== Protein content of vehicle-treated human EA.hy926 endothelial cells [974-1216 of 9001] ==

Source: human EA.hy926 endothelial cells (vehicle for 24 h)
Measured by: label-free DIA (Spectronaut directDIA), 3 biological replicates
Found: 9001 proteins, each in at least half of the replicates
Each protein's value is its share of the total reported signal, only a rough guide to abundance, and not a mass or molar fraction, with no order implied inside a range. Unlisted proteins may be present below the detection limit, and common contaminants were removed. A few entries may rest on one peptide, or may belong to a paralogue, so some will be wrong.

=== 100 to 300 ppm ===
gene	protein name
A0A9E8DG70	SART3-RARG fusion protein
AASDHPPT	L-aminoadipate-semialdehyde dehydrogenase-phosphopantetheinyl transferase
ACO1	Cytoplasmic aconitate hydratase
AIP	peptidylprolyl isomerase
ALDH18A1	Delta-1-pyrroline-5-carboxylate synthase
ANXA6	Annexin
AP2M1	AP-2 complex subunit mu
AP3B1	AP-3 complex subunit beta-1
AQR	RNA helicase aquarius
ARHGAP1	Rho GTPase-activating protein 1
ARHGEF1	Rho guanine nucleotide exchange factor 1
ARPC3	Actin-related protein 2/3 complex subunit 3
ARPC5	Actin-related protein 2/3 complex subunit 5
ATP1B1	Sodium/potassium-transporting ATPase subunit beta-1
ATP6AP1	V-type proton ATPase subunit S1
ATXN2L	Ataxin-2-like protein
B4DS79	cDNA FLJ56828, highly similar to Adapter-relatedprotein complex 1 beta-1 subunit
B7Z6C9	Transmembrane 9 superfamily member
BAG3	BAG family molecular chaperone regulator 3
BCAR1	Breast cancer anti-estrogen resistance protein 1
BCAT1	Branched-chain-amino-acid aminotransferase, cytosolic
BLVRB	Flavin reductase (NADPH)
BTF3	Transcription factor BTF3
C11orf98	Uncharacterized protein C11orf98
C9J0J7	Profilin
CACNG6	Voltage-dependent calcium channel gamma-6 subunit
CAPZA1	F-actin-capping protein subunit alpha-1
CBX3	Chromobox protein homolog 3
CCDC124	Coiled-coil domain-containing protein 124
CDK13	Cyclin-dependent kinase 13
CFL2	Cofilin-2
COA3	Cytochrome c oxidase assembly factor 3 homolog, mitochondrial
CORO1C	Coronin-1C
COX2	Cytochrome c oxidase subunit 2
CTBP1	C-terminal-binding protein 1
CTSB	Cathepsin B
DBN1	Drebrin
DCTN1	Dynactin subunit 1
DDX27	Probable ATP-dependent RNA helicase DDX27
DDX6	Probable ATP-dependent RNA helicase DDX6
DIABLO	Diablo IAP-binding mitochondrial protein
DKC1	H/ACA ribonucleoprotein complex subunit DKC1
DPP3	Dipeptidyl peptidase 3
DPP9	Dipeptidyl peptidase 9
DTYMK	Thymidylate kinase
DUSP3	Dual specificity protein phosphatase 3
DUT	Deoxyuridine 5'-triphosphate nucleotidohydrolase, mitochondrial
DYNC1I2	Cytoplasmic dynein 1 intermediate chain 2
DYNC1LI2	Cytoplasmic dynein 1 light intermediate chain 2
DYNLRB1	Dynein light chain roadblock-type 1
EIF2S2	Eukaryotic translation initiation factor 2 subunit 2
ELOB	Elongin-B
EMC6	ER membrane protein complex subunit 6
EPB41L2	Erythrocyte membrane protein band 4.1 like 2
EPHA2	Ephrin type-A receptor 2
EPHB2	Ephrin type-B receptor 2
FKBP11	Peptidyl-prolyl cis-trans isomerase FKBP11
FLII	Protein flightless-1 homolog
FRG1	Protein FRG1
FTH1	Ferritin heavy chain
FUT8	Alpha-(1,6)-fucosyltransferase
GAR1	H/ACA ribonucleoprotein complex subunit 1
GATAD2A	Transcriptional repressor p66-alpha
GCLM	Glutamate--cysteine ligase regulatory subunit
GFPT2	Glutamine--fructose-6-phosphate aminotransferase [isomerizing] 2
GGH	Gamma-glutamyl hydrolase
GLCE	D-glucuronyl C5-epimerase
GLO1	Lactoylglutathione lyase
GLS	Glutaminase kidney isoform, mitochondrial
GNA11	Guanine nucleotide-binding protein subunit alpha-11
GNL1	Guanine nucleotide-binding protein-like 1
GNPDA1	Glucosamine-6-phosphate deaminase 1
GORASP1	Golgi reassembly-stacking protein 1
GRN	Progranulin
GSR	Glutathione reductase, mitochondrial
H0YHG0	DnaJ homolog subfamily C member 14
HDGFL2	Hepatoma-derived growth factor-related protein 2
HLA-A	HLA class I histocompatibility antigen, A alpha chain
HSP90AB4P	Putative heat shock protein HSP 90-beta 4
HSPA4L	Heat shock 70 kDa protein 4L
IDE	Insulin-degrading enzyme
IK	Protein Red
ITGA2	Integrin alpha-2
ITGA6	Integrin alpha-6
ITGB4	Integrin beta-4
KLHL29	Kelch-like protein 29
KPNA4	Importin subunit alpha-3
LACTB	Serine beta-lactamase-like protein LACTB, mitochondrial
LAMA4	LAMA4 protein
LAP3	Cytosol aminopeptidase
LIN7C	Protein lin-7 homolog C
LNPEP	Leucyl-cystinyl aminopeptidase
LOC128706665	Alternative protein MKKS
LONP1	Lon protease homolog, mitochondrial
LPCAT2	Lysophosphatidylcholine acyltransferase 2
LRRC59	Leucine-rich repeat-containing protein 59
LUZP1	Leucine zipper protein 1
LYPLA1	Acyl-protein thioesterase 1
MACF1	Microtubule actin crosslinking factor 1
MAP2K1	Dual specificity mitogen-activated protein kinase kinase 1
MARCKSL1	MARCKS-related protein
MCM5	DNA replication licensing factor MCM5
MESD	LRP chaperone MESD
MGST3	Glutathione S-transferase 3, mitochondrial
MKI67	Proliferation marker protein Ki-67
MRPL37	Large ribosomal subunit protein mL37
MRPL46	Large ribosomal subunit protein mL46
MRPS26	Small ribosomal subunit protein mS26
MTA2	Metastasis-associated protein MTA2
MTDH	Protein LYRIC
MTHFD1L	Monofunctional C1-tetrahydrofolate synthase, mitochondrial
MTPN	Myotrophin
MTREX	Exosome RNA helicase MTR4
MYCT1	Myc target protein 1
NAXE	NAD(P)H-hydrate epimerase
NCBP1	Nuclear cap-binding protein subunit 1
NDUFS2	NADH dehydrogenase [ubiquinone] iron-sulfur protein 2, mitochondrial
NDUFS3	NADH dehydrogenase [ubiquinone] iron-sulfur protein 3, mitochondrial
NDUFS5	NADH dehydrogenase [ubiquinone] iron-sulfur protein 5
NEDD8	Ubiquitin-like protein NEDD8
NMD3	60S ribosomal export protein NMD3
NRDC	Nardilysin
NSUN2	RNA cytosine C(5)-methyltransferase NSUN2
NTPCR	Cancer-related nucleoside-triphosphatase
NUDT5	ADP-sugar pyrophosphatase
NUP98	Nuclear pore complex protein Nup98-Nup96
OCIAD2	OCIA domain-containing protein 2
P4HA2	Prolyl 4-hydroxylase subunit alpha-2
PAFAH1B1	Platelet-activating factor acetylhydrolase IB subunit beta
PAFAH1B3	Platelet-activating factor acetylhydrolase IB subunit alpha1
PALM2AKAP2	PALM2-AKAP2 fusion protein
PAWR	PRKC apoptosis WT1 regulator protein
PBDC1	Protein PBDC1
PBXIP1	Pre-B-cell leukemia transcription factor-interacting protein 1
PCMT1	Protein-L-isoaspartate(D-aspartate) O-methyltransferase
PCNP	PEST proteolytic signal-containing nuclear protein
PCYOX1	Prenylcysteine oxidase 1
PCYT1A	Choline-phosphate cytidylyltransferase A
PFDN4	Prefoldin subunit 4
PFDN6	Prefoldin subunit 6
PITRM1	Presequence protease, mitochondrial
PLOD3	Multifunctional procollagen lysine hydroxylase and glycosyltransferase LH3
PMPCA	Mitochondrial-processing peptidase subunit alpha
PNN	Pinin
PPME1	Protein phosphatase methylesterase 1
PPP1CC	Serine/threonine-protein phosphatase PP1-gamma catalytic subunit
PPP2R2A	Serine/threonine-protein phosphatase 2A 55 kDa regulatory subunit B alpha isoform
PPP2R5E	Serine/threonine-protein phosphatase 2A 56 kDa regulatory subunit epsilon isoform
PRKCA	Protein kinase C alpha type
PRPF31	U4/U6 small nuclear ribonucleoprotein Prp31
PSMD10	26S proteasome non-ATPase regulatory subunit 10
PSMD13	26S proteasome non-ATPase regulatory subunit 13
PSMD5	26S proteasome non-ATPase regulatory subunit 5
PTK2	Focal adhesion kinase 1
PTPA	Serine/threonine-protein phosphatase 2A activator
PTX3	Pentraxin-related protein PTX3
PWWP2A	PWWP domain-containing protein 2A
QKI	KH domain-containing RNA-binding protein QKI
RAB13	Ras-related protein Rab-13
RAB18	Ras-related protein Rab-18
RAB5A	Ras-related protein Rab-5A
RAC1	Ras-related C3 botulinum toxin substrate 1
RAD50	DNA repair protein RAD50
RBBP4	Histone-binding protein RBBP4
RBM12	RNA-binding protein 12
RBM25	RNA-binding protein 25
RBM39	RNA-binding protein 39
RCC1	Regulator of chromosome condensation
RDH11	Retinol dehydrogenase 11
RFC2	Replication factor C subunit 2
RPA1	Replication protein A 70 kDa DNA-binding subunit
RPL27	Large ribosomal subunit protein eL27
RPL30	Large ribosomal subunit protein eL30
RPL7L1	Ribosomal protein uL30-like
RPRD1B	Regulation of nuclear pre-mRNA domain-containing protein 1B
RPS15	Small ribosomal subunit protein uS19
RPS27L	Ribosomal protein eS27-like
RPS28	Small ribosomal subunit protein eS28
RRM2	Ribonucleoside-diphosphate reductase subunit M2
RRP12	RRP12-like protein
SAE1	SUMO-activating enzyme subunit 1
SAFB2	Scaffold attachment factor B2
SAMM50	Sorting and assembly machinery component 50 homolog
SCPEP1	Retinoid-inducible serine carboxypeptidase
SEC23A	Protein transport protein Sec23A
SEPTIN9	Septin-9
SERBP1	SERPINE1 mRNA-binding protein 1
SF3B4	Splicing factor 3B subunit 4
SFXN3	Sideroflexin-3
SGTA	Small glutamine-rich tetratricopeptide repeat-containing protein alpha
SLC16A3	Monocarboxylate transporter 4
SLC1A5	Neutral amino acid transporter B(0)
SLC25A22	Mitochondrial glutamate carrier 1
SLC49A4	Solute carrier family 49 member 4
SMARCA5	SWI/SNF-related matrix-associated actin-dependent regulator of chromatin subfamily A member 5
SMC3	Structural maintenance of chromosomes protein 3
SMU1	WD40 repeat-containing protein SMU1
SNAP23	Synaptosomal-associated protein 23
SNRPD1	Small nuclear ribonucleoprotein Sm D1
SNRPF	Small nuclear ribonucleoprotein F
SNW1	SNW domain-containing protein 1
SNX5	Sorting nexin-5
SNX6	Sorting nexin-6
SON	Protein SON
SP100	Nuclear autoantigen Sp-100
SPAG9	C-Jun-amino-terminal kinase-interacting protein 4
SRP72	Signal recognition particle subunit SRP72
SRPRA	Signal recognition particle receptor subunit alpha
SRRT	Serrate RNA effector molecule homolog
SRSF10	Serine/arginine-rich splicing factor 10
SRSF5	Serine/arginine-rich splicing factor 5
SRSF6	Serine/arginine-rich splicing factor 6
STOML2	Stomatin-like protein 2, mitochondrial
SYPL1	Synaptophysin-like protein 1
TAX1BP3	Tax1-binding protein 3
TBC1D15	TBC1 domain family member 15
TBCB	Tubulin-folding cofactor B
TCEAL4	Transcription elongation factor A protein-like 4
TCERG1	Transcription elongation regulator 1
THOP1	Thimet oligopeptidase
TIMM13	Mitochondrial import inner membrane translocase subunit Tim13
TIMM44	Mitochondrial import inner membrane translocase subunit TIM44
TIMM9	Mitochondrial import inner membrane translocase subunit Tim9
TOR4A	Torsin-4A
TPM1	Tropomyosin alpha-1 chain
TPX2	Targeting protein for Xklp2
TRMT10C	tRNA methyltransferase 10 homolog C
TRMT112	Multifunctional methyltransferase subunit TRM112-like protein
TXNDC12	Thioredoxin domain-containing protein 12
U2SURP	U2 snRNP-associated SURP motif-containing protein
UBAP2L	Ubiquitin-associated protein 2-like
UBXN1	UBX domain-containing protein 1
UNC45A	Protein unc-45 homolog A
UQCRQ	Cytochrome b-c1 complex subunit 8
USO1	General vesicular transport factor p115
USP7	Ubiquitin carboxyl-terminal hydrolase 7
VBP1	Prefoldin subunit 3
VMA21	Vacuolar ATPase assembly integral membrane protein VMA21
VWA8	von Willebrand factor A domain-containing protein 8
WDR33	pre-mRNA 3' end processing protein WDR33
WDR36	WD repeat-containing protein 36
YIPF4	Protein YIPF4
ZYX	Zyxin